Title: Arabidopsis thaliana TMN12 (Transmembrane 9 superfamily member 12)

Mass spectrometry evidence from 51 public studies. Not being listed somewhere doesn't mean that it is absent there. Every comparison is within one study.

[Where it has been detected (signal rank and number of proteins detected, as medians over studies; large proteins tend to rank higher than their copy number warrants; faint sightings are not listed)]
* root | rank 320 of 6600 (5 studies, 160 to 1300)
* mature pollen | rank 330 of 3700 (1 study)
* leaf trichomes | rank 300 of 940 (1 study)
* seed | rank 880 of 7800 (1 study)
* rosette | rank 810 of 4600 (2 studies, 750 to 870)
* cultured cells | rank 800 of 3500 (3 studies, 780 to 1300)
* leaf epidermis | rank 870 of 3700 (1 study)
* cell suspension culture | rank 1100 of 4800 (1 study)
* whole plant | rank 1200 of 4600 (5 studies, 1000 to 2800)
* shoot | rank 1300 of 4400 (5 studies, 470 to 1700)
* dry seed | rank 1200 of 2800 (1 study)
* leaf epidermis (Arabidopsis thaliana with Fusarium graminearum) | rank 1400 of 3600 (1 study)
* leaf | rank 1300 of 3100 (7 studies, 260 to 2300)
* embryo | rank 1100 of 1900 (1 study)
* seedling | rank 1900 of 4300 (13 studies, middle half 1200 to 2400)

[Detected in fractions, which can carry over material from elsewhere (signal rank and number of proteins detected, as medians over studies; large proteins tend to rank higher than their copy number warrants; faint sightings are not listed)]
* cultured cells, clathrin-coated vesicles | rank 95 of 3400 (1 study)
* seed, monosomes | rank 320 of 6300 (1 study)
* root, plasma membrane | rank 290 of 4800 (1 study)
* inflorescence, nuclei-enriched extract | rank 280 of 3200 (1 study)
* seed, polysomes | rank 450 of 5300 (1 study)
* hypocotyl, membranes | rank 210 of 910 (1 study)
* leaf, membranes | rank 760 of 2600 (1 study)
* cell suspension culture, soluble fraction | rank 1400 of 6000 (1 study)

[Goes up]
* simultaneous copper and iron deficiency vs control [rosette leaves of hydroponically grown Arabidopsis thaliana Col-0 plants]: 1.5-fold (n=4)
* 150 mM NaCl for 2 days vs untreated, in Col-0 [seedlings of Arabidopsis thaliana Col-0]: 1.7-fold (n=3)

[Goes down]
* imbibed (48 h) vs after-ripened seeds, monosomal fraction [seeds of Arabidopsis thaliana accession Cvi-0]: 3.1-fold (n=3)
* Cvi-0 vs Col-0, imbibed seeds, polysomal fraction [seeds of Arabidopsis thaliana accession Cvi-0 vs seeds of Arabidopsis thaliana accession Col-0]: 2.9-fold (n=3)
* 24 h white light vs 0 h (etiolated) [whole seedlings of Arabidopsis thaliana Col-0 grown 3 days in the dark]: 1.7-fold (n=3)
* 72 h white light vs 0 h (etiolated) [whole seedlings of Arabidopsis thaliana Col-0 grown 3 days in the dark]: 2.4-fold (n=3)
* 96 h white light vs 0 h (etiolated) [whole seedlings of Arabidopsis thaliana Col-0 grown 3 days in the dark]: 2.8-fold (n=3)
* light-grown vs dark-grown [Arabidopsis thaliana cell suspension cultures]: 1.7-fold (n=4)

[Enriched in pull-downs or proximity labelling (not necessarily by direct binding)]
* IMTACT affinity-purified vs crude mitochondrial fraction, flower buds [mitochondria from flower buds of Arabidopsis thaliana expressing the IMTACT construct]: 2.3-fold (n=4)

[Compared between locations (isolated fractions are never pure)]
* purified trichomes vs trichome-depleted leaf [Arabidopsis thaliana]: quantified only in Purified trichomes (n=4)

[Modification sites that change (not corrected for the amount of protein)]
* K414 ubiquitination (K-ε-GG) (F4JRE0): dexamethasone (10 µM, 6 h, VND7 induction) vs mock, in VND7-VP16-GR line [10-day-old Arabidopsis thaliana seedlings]: 5.8-fold higher (n=4)